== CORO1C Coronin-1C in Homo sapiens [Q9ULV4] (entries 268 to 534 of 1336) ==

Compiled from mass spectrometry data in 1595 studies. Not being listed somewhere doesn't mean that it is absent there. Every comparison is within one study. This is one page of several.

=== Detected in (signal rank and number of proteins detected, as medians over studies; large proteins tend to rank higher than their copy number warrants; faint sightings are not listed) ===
• pericytes (Homo sapiens with Severe acute respiratory syndrome coronavirus 2) [rank 500 of 6500 (1 study)]
• endothelial cells [rank 320 of 2700 (2 studies, 310 to 340)]
• SET-2 cells [rank 480 of 5900 (1 study)]
• iPSC-derived cortical neurons [rank 460 of 5500 (2 studies, 360 to 560)]
• HUVEC [rank 490 of 6000 (7 studies, 160 to 770)]
• PC-3 cells [rank 480 of 5800 (10 studies, middle half 380 to 840)]
• low-grade serous ovarian cancer cells [rank 370 of 3400 (1 study)]
• thoracic aorta [rank 520 of 6800 (1 study)]
• epidermal keratinocytes [rank 350 of 2900 (3 studies, 280 to 650)]
• intermediate monocytes [rank 410 of 4100 (1 study)]
• decidua [rank 280 of 1900 (1 study)]
• NCI-H1650 cells [rank 370 of 3300 (1 study)]
• SK-OV-3 cells [rank 400 of 3900 (5 studies, 230 to 870)]
• UT-7 cells [rank 490 of 5900 (1 study)]
• 3D intestinal model (Homo sapiens with Entamoeba histolytica) [rank 230 of 1200 (1 study)]
• SCC-25 cells [rank 370 of 3300 (1 study)]
• WM-266-4 cells [rank 320 of 2500 (1 study)]
• H1299 cells [rank 550 of 7300 (3 studies, 540 to 680)]
• medial ganglionic eminence [rank 180 of 760 (1 study)]
• umbilical artery [rank 140 of 500 (1 study)]
• medulloblastoma [rank 570 of 7700 (2 studies, 440 to 700)]
• induced hepatocytes [rank 500 of 5900 (1 study)]
• SW480 and SW620 cells [rank 400 of 3700 (1 study)]
• organotypic epidermis [rank 540 of 6700 (1 study)]
• SK-N-BE(2) cells [rank 540 of 6600 (2 studies, 470 to 610)]
• A549 cells (Homo sapiens with Severe acute respiratory syndrome coronavirus 2) [rank 430 of 4100 (4 studies, 250 to 600)]
• monocytes [rank 360 of 2900 (4 studies, 250 to 660)]
• A549-hACE2 cells (Homo sapiens with Severe acute respiratory syndrome coronavirus 2) [rank 550 of 6700 (1 study)]
• monocytes (Homo sapiens with Zika virus) [rank 360 of 2800 (1 study)]
• A673 cells [rank 520 of 5900 (2 studies, 280 to 760)]
• neural progenitor cells [rank 510 of 5700 (5 studies, 240 to 830)]
• oral squamous cell carcinoma [rank 460 of 4600 (1 study)]
• lung adenocarcinoma cells [rank 510 of 5600 (3 studies, 160 to 800)]
• SiHa cells (Homo sapiens with Human papillomavirus type 16) [rank 430 of 3900 (1 study)]
• blood neutrophils [rank 400 of 3500 (10 studies, middle half 340 to 540)]
• gastric tumor stroma [rank 270 of 1500 (1 study)]
• IMR-32 cells [rank 380 of 3200 (1 study)]
• HCA2 fibroblasts [rank 300 of 2000 (1 study)]
• infrarenal aorta [rank 330 of 2300 (1 study)]
• retinal pigment epithelium [rank 580 of 7100 (1 study)]
• cytotrophoblast progenitor cells [rank 370 of 2900 (1 study)]
• neutrophils [rank 380 of 3100 (4 studies, 280 to 440)]
• SUIT-2 cells [rank 330 of 2300 (2 studies, 280 to 380)]
• HFF-1 cells (Homo sapiens with Human betaherpesvirus 5) [rank 490 of 5100 (1 study)]
• amniotic fluid cells [rank 360 of 2700 (1 study)]
• NCH82 cells [rank 360 of 2600 (1 study)]
• HPDE cells [rank 350 of 2500 (1 study)]
• MEG-01 cells [rank 600 of 7300 (2 studies, 520 to 670)]
• H1792 cells [rank 380 of 2900 (1 study)]
• skeletal muscle myotubes [rank 410 of 3400 (2 studies, 280 to 540)]
• CA1 region of hippocampus [rank 520 of 5300 (1 study)]
• THP-1 cells (Homo sapiens with Mycobacterium marinum) [rank 390 of 3100 (1 study)]
• MNT-1 cells [rank 540 of 5800 (2 studies, 400 to 680)]
• adipocytes [rank 390 of 3000 (1 study)]
• SCC61 cells [rank 410 of 3300 (1 study)]
• A549-hACE2 cells [rank 590 of 6700 (1 study)]
• B cells [rank 500 of 4900 (2 studies, 320 to 680)]
• peripheral blood AML blasts [rank 540 of 5500 (1 study)]
• DLD-1 cells [rank 470 of 4200 (8 studies, middle half 410 to 580)]
• bone marrow stromal cells [rank 380 of 2800 (2 studies, 370 to 400)]
• HEK293 Flp-In cells [rank 660 of 8400 (1 study)]
• brain organoids (Homo sapiens with Oropouche virus) [rank 520 of 5200 (1 study)]
• LN-18 cells [rank 340 of 2300 (1 study)]
• Merkel cell carcinoma xenograft tumor (Homo sapiens with Mus musculus) [rank 750 of 11000 (1 study)]
• brown adipocytes [rank 400 of 3100 (1 study)]
• hCMEC/D3 cells [rank 540 of 5500 (2 studies, 520 to 560)]
• head and neck squamous cell carcinoma tumor [rank 700 of 9200 (1 study)]
• hippocampus [rank 470 of 4100 (4 studies, 460 to 560)]
• H9 embryonic stem cells [rank 490 of 4600 (1 study)]
• SNU-387 cells [rank 580 of 6300 (2 studies, 480 to 680)]
• U2OS cells [rank 540 of 5400 (17 studies, middle half 420 to 650)]
• A549-ACE2 cells (Homo sapiens with Severe acute respiratory syndrome-related coronavirus) [rank 550 of 5700 (1 study)]
• seminal vesicle [rank 310 of 1800 (1 study)]
• T24 cells [rank 400 of 3000 (3 studies, 390 to 410)]
• SW1990 cells [rank 620 of 7000 (1 study)]
• tumor interstitial fluid [rank 350 of 2200 (1 study)]
• PNT1A cells [rank 540 of 5300 (1 study)]
• HepAD38 cells [rank 490 of 4400 (1 study)]
• brainstem organoids [rank 410 of 3000 (1 study)]
• embryoid bodies [rank 630 of 7200 (1 study)]
• melanoma [rank 640 of 7300 (3 studies, 210 to 850)]
• urinary bladder [rank 410 of 3100 (2 studies, 270 to 560)]
• BJ fibroblasts [rank 370 of 2500 (1 study)]
• K562 cells [rank 580 of 6000 (22 studies, middle half 430 to 760)]
• peripheral blood leukemia cells [rank 570 of 5600 (3 studies, 520 to 570)]
• 293T cells (Homo sapiens with Severe acute respiratory syndrome coronavirus 2) [rank 660 of 7600 (1 study)]
• keratinocytes [rank 480 of 4000 (5 studies, 240 to 640)]
• CuFi-5 cells [rank 460 of 3700 (1 study)]
• Hs 578T cells [rank 570 of 5600 (2 studies, 360 to 780)]
• A431/CCKBR cells [rank 450 of 3500 (1 study)]
• HEK293T cells (Homo sapiens with Human immunodeficiency virus 1) [rank 220 of 800 (1 study)]
• glioblastoma [rank 450 of 3400 (8 studies, middle half 310 to 490)]
• PL45 cells [rank 380 of 2500 (1 study)]
• RH36 cells [rank 510 of 4300 (1 study)]
• OV81.2 cells [rank 660 of 7200 (1 study)]
• U1 cells (Homo sapiens with Human immunodeficiency virus 1) [rank 620 of 6400 (1 study)]
• 143B cells [rank 530 of 4500 (1 study)]
• DAOY cells [rank 610 of 5900 (2 studies, 320 to 900)]
• MIA PaCa-2 cells [rank 560 of 5100 (13 studies, middle half 310 to 600)]
• striatum [rank 230 of 840 (1 study)]
• bladder cancer cell lines [rank 550 of 4900 (1 study)]
• SIG-M5 cells [rank 610 of 5800 (1 study)]
• NB4 cells [rank 560 of 4900 (2 studies, 510 to 600)]
• RD cells (Homo sapiens with Enterovirus A71) [rank 410 of 2600 (1 study)]
• HepG2 cells [rank 610 of 5800 (21 studies, middle half 520 to 770)]
• lung alveoli [rank 330 of 1700 (1 study)]
• lymph node perfusate [rank 310 of 1500 (1 study)]
• JeKo-1 cells [rank 600 of 5500 (1 study)]
• KYSE-270 cells [rank 730 of 8300 (1 study)]
• appendix [rank 360 of 2000 (1 study)]
• SW620 cells [rank 580 of 5000 (6 studies, 380 to 1100)]
• intestinal epithelial cell monolayers [rank 600 of 5500 (1 study)]
• HD-MB03 cells [rank 540 of 4300 (2 studies, 430 to 640)]
• bronchoalveolar lavage fluid [rank 360 of 1900 (4 studies, 270 to 530)]
• MelJuSo cells [rank 580 of 5000 (2 studies, 520 to 650)]
• intrahepatic cholangiocarcinoma cell lines [rank 420 of 2700 (1 study)]
• intervertebral disc [rank 310 of 1400 (1 study)]
• metastatic pancreatic ductal adenocarcinoma tumor [rank 690 of 7000 (1 study)]
• H441 cells [rank 720 of 7600 (3 studies, 520 to 930)]
• lung tumor [rank 570 of 4700 (5 studies, 410 to 1600)]
• colorectal tumor [rank 530 of 4000 (5 studies, 460 to 3000)]
• iPSC-derived cardioids [rank 560 of 4600 (1 study)]
• podocytes [rank 430 of 2700 (2 studies, 190 to 670)]
• ascending colon [rank 400 of 2300 (1 study)]
• SK-N-BE(2) cells (Homo sapiens with Human alphaherpesvirus 3) [rank 630 of 5600 (1 study)]
• SW1463 cells [rank 780 of 8600 (1 study)]
• epidermis [rank 380 of 2100 (4 studies, 330 to 610)]
• uterosacral ligament [rank 250 of 870 (1 study)]
• frontal lobe [rank 460 of 3000 (1 study)]
• N/TERT keratinocytes [rank 580 of 4700 (1 study)]
• SEM cells [rank 760 of 8100 (1 study)]
• mural thrombus [rank 350 of 1700 (1 study)]
• KMS-34 cells [rank 580 of 4700 (1 study)]
• cerebellar white matter [rank 250 of 890 (1 study)]
• EA.hy926 cells [rank 750 of 7900 (2 studies, 360 to 1100)]
• HSC-6 cells [rank 480 of 3200 (1 study)]
• LNCaP-abl cells [rank 370 of 1900 (1 study)]
• endometrial stromal cells [rank 300 of 1300 (1 study)]
• SH-SY5Y cells [rank 720 of 7100 (15 studies, middle half 520 to 1000)]
• KG-1a cells [rank 660 of 6000 (1 study)]
• pancreatic cancer cell lines [rank 500 of 3500 (1 study)]
• neuroblastoma cells [rank 520 of 3800 (1 study)]
• CD34+ bone marrow cells [rank 550 of 4100 (1 study)]
• HaCaT cells (Homo sapiens with Human alphaherpesvirus 1) [rank 660 of 5800 (1 study)]
• sputum [rank 370 of 1800 (3 studies, 360 to 940)]
• 2102Ep cells [rank 490 of 3200 (1 study)]
• EBC-1 cells [rank 610 of 5000 (2 studies, 520 to 700)]
• mature scar [rank 330 of 1400 (1 study)]
• CFPAC-1 cells [rank 410 of 2200 (2 studies, 360 to 450)]
• JJN-3 cells [rank 800 of 8400 (1 study)]
• SNU-475 cells [rank 280 of 1000 (1 study)]
• skin mast cells [rank 470 of 2900 (1 study)]
• SK-N-BE(2)-C cells [rank 600 of 4700 (1 study)]
• SCC13 cells [rank 580 of 4400 (1 study)]
• dorsal subventricular zone [rank 240 of 770 (1 study)]
• lymphoblastoid cells [rank 530 of 3600 (2 studies, 390 to 670)]
• coronary artery [rank 260 of 880 (1 study)]
• trophectoderm-like cells [rank 820 of 8600 (1 study)]
• iPSC-derived retinal pigment epithelium [rank 770 of 7600 (1 study)]
• perirhinal cortex [rank 620 of 4900 (1 study)]
• LN-229 cells [rank 480 of 2900 (1 study)]
• AsPC-1 cells [rank 560 of 4000 (3 studies, 360 to 760)]
• Patu-T cells [rank 470 of 2800 (1 study)]
• HCC38 cells [rank 280 of 960 (1 study)]
• enteroids [rank 720 of 6300 (1 study)]
• placental villi (Homo sapiens with Zika virus) [rank 510 of 3200 (1 study)]
• iPSC-derived midbrain dopaminergic neurons [rank 750 of 6800 (2 studies, 740 to 750)]
• Caco-2 cells [rank 630 of 4900 (6 studies, 290 to 750)]
• embryo [rank 310 of 1200 (1 study)]
• Caki-1 cells [rank 380 of 1700 (2 studies, 330 to 430)]
• RMG-1 cells [rank 460 of 2500 (1 study)]
• prostate cancer cells [rank 770 of 7100 (3 studies, 380 to 1500)]
• SQ20B cells [rank 520 of 3200 (1 study)]
• fibroblastic foci [rank 410 of 2000 (2 studies, 300 to 520)]
• Huh7 cells (Homo sapiens with Zika virus) [rank 390 of 1800 (1 study)]
• T-REx-293 cells [rank 770 of 7100 (2 studies, 550 to 990)]
• LS174T cells [rank 630 of 4700 (2 studies, 630 to 640)]
• SD-1 cells [rank 700 of 5700 (1 study)]
• CHME3 cells [rank 570 of 3800 (1 study)]
• trophoblast stem cells [rank 670 of 5200 (2 studies, 560 to 780)]
• neural stem cell spheroids [rank 480 of 2600 (1 study)]
• ME-1 cells [rank 710 of 5800 (1 study)]
• spleen [rank 530 of 3200 (1 study)]
• adipose tissue mast cells [rank 510 of 3000 (1 study)]
• NCI-H838 cells [rank 520 of 3100 (1 study)]
• SaOS-2 cells [rank 780 of 7000 (1 study)]
• GP2d cells [rank 740 of 6200 (1 study)]
• Huh7 cells (Homo sapiens with Poliovirus) [rank 400 of 1800 (1 study)]
• subplate [rank 270 of 830 (1 study)]
• RC-K8 cells [rank 840 of 7800 (1 study)]
• C3A cells [rank 560 of 3400 (1 study)]
• granulosa cells [rank 600 of 4000 (4 studies, 440 to 840)]
• MDA-MB-435 cells [rank 430 of 2000 (1 study)]
• EGI-1 cells [rank 730 of 5800 (1 study)]
• RS4;11 cells [rank 730 of 5800 (1 study)]
• Huh1 cells [rank 730 of 5900 (2 studies, 670 to 790)]
• placental villi [rank 540 of 3200 (1 study)]
• cortical plate [rank 490 of 2600 (1 study)]
• NALM-6 cells [rank 870 of 8100 (1 study)]
• HBEC3-KT cells [rank 660 of 4600 (1 study)]
• Burkitt lymphoma tumor [rank 670 of 4900 (1 study)]
• HK-2 cells [rank 660 of 4600 (2 studies, 560 to 750)]
• arterial media [rank 250 of 670 (1 study)]
• HPAF-II cells [rank 600 of 3800 (2 studies, 570 to 630)]
• pancreatic duct-like organoids [rank 700 of 5200 (2 studies, 300 to 1100)]
• THP-1 cells [rank 650 of 4400 (17 studies, middle half 420 to 760)]
• embryonic stem cells [rank 820 of 7100 (6 studies, 500 to 3600)]
• patient-derived glioblastoma cells [rank 630 of 4100 (1 study)]
• mobilized peripheral blood CD34+ cells [rank 900 of 8300 (1 study)]
• colorectal cancer organoids [rank 670 of 4600 (4 studies, 290 to 850)]
• JSQ-3 cells [rank 560 of 3300 (1 study)]
• H1975 cells [rank 540 of 3000 (1 study)]
• D283 Med cells [rank 970 of 9600 (1 study)]
• HEK293 cells [rank 740 of 5500 (52 studies, middle half 610 to 920)]
• AC16 cells [rank 810 of 6500 (2 studies, 520 to 1100)]
• sonicate fluid [rank 430 of 1900 (2 studies, 290 to 580)]
• iris [rank 530 of 2800 (1 study)]
• induced pluripotent stem cells [rank 840 of 7000 (20 studies, middle half 750 to 1200)]
• Huh7 cells (Homo sapiens with Dengue virus) [rank 430 of 1800 (1 study)]
• carotid atherosclerotic plaque [rank 560 of 3000 (2 studies, 360 to 750)]
• HEL cells [rank 750 of 5500 (1 study)]
• A375 cells [rank 750 of 5500 (15 studies, middle half 600 to 970)]
• MOLM-13 cells [rank 780 of 5800 (3 studies, 670 to 870)]
• left atrium [rank 740 of 5300 (1 study)]
• Huh-7 Lunet cells [rank 530 of 2700 (1 study)]
• breast cell lines [rank 500 of 2300 (1 study)]
• 786-O cells [rank 340 of 1100 (2 studies, 300 to 370)]
• dentate gyrus [rank 720 of 4900 (1 study)]
• RPMI-8226 cells [rank 720 of 4900 (3 studies, 490 to 800)]
• iPS cells [rank 600 of 3400 (5 studies, 480 to 830)]
• cartilage chondrocytes [rank 580 of 3100 (1 study)]
• esophagus [rank 600 of 3400 (5 studies, 380 to 1900)]
• dorsolateral prefrontal cortex [rank 560 of 2800 (1 study)]
• HT-29 cells [rank 880 of 7100 (6 studies, 640 to 1800)]
• BE(2)-C cells [rank 770 of 5400 (2 studies, 680 to 860)]
• BT40 cells [rank 710 of 4600 (1 study)]
• urothelial tumor cells [rank 640 of 3700 (1 study)]
• meninges [rank 550 of 2800 (2 studies, 350 to 760)]
• MDA-MB-468 cells [rank 820 of 6200 (4 studies, 520 to 900)]
• skin-derived mast cells [rank 670 of 4100 (1 study)]
• anus [rank 530 of 2600 (1 study)]
• iPSC-derived cardiac cells [rank 870 of 6800 (1 study)]
• BEAS-2B cells [rank 530 of 2500 (3 studies, 370 to 560)]
• U937 cells [rank 780 of 5400 (6 studies, 540 to 1000)]
• NUGC-4 cells [rank 520 of 2300 (1 study)]
• aortic valve [rank 660 of 3800 (1 study)]
• bile duct [rank 730 of 4600 (1 study)]
• HFE cells [rank 440 of 1700 (1 study)]
• high-grade glioma [rank 630 of 3500 (2 studies, 590 to 680)]
• KG-1 cells [rank 840 of 6000 (1 study)]
• HAP1 cells [rank 900 of 7000 (12 studies, middle half 710 to 1100)]
• Ewing sarcoma xenograft tumors (Homo sapiens with Mus musculus) [rank 810 of 5600 (1 study)]
• H1688 cells [rank 500 of 2200 (1 study)]
• OVCAR-3 cells [rank 930 of 7300 (3 studies, 900 to 1200)]
• MFM223 and MDA-MB-231 cells [rank 900 of 6900 (1 study)]
• HCT116 cells [rank 800 of 5400 (32 studies, middle half 630 to 1000)]
• QH cells [rank 650 of 3500 (1 study)]
• leukemic stem/progenitor cells [rank 960 of 7800 (1 study)]
• HEK293A cells [rank 720 of 4400 (1 study)]
• dermis [rank 520 of 2300 (3 studies, 360 to 620)]
• intestinal organoid monolayers (Homo sapiens with microbial community) [rank 870 of 6300 (1 study)]
• pheochromocytoma cells [rank 660 of 3600 (1 study)]
• synovial fibroblasts [rank 510 of 2200 (3 studies, 240 to 600)]
• colon [rank 730 of 4400 (7 studies, 130 to 2000)]
• lentoid bodies [rank 1000 of 8700 (1 study)]
• bronchial epithelial cells [rank 680 of 3700 (3 studies, 160 to 750)]
• 293T cells [rank 820 of 5400 (2 studies, 660 to 970)]